hnrnph1l, Heterogeneous nuclear ribonucleoprotein H1,-like in Danio rerio

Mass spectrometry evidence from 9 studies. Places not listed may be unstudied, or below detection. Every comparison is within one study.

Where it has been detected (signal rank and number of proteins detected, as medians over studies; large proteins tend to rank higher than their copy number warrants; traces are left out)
• PAC2 cells — no. 400 of 6400 (1 study)
• endothelial cells — no. 370 of 2000 (1 study)
• larva — no. 490 of 1300 (1 study)
• larval trunk — no. 1200 of 5700 (1 study)
• atrium — no. 1600 of 5300 (1 study)
• ventricle — no. 1600 of 5000 (1 study)
• embryo — no. 1200 of 2700 (2 studies, 930 to 1600)
• eye — no. 1300 of 2700 (1 study)
• sperm — no. 2100 of 4700 (1 study)